Glycine max LOC102660092, Dehydrin

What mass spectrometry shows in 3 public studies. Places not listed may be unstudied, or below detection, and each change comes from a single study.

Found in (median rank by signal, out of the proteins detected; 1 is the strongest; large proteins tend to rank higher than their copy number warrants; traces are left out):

* seed: no. 94 of 3500 (1 study)
* alternative protein food: no. 230 of 4300 (1 study)
* tempeh (microbial community with Glycine max): no. 330 of 1100 (1 study)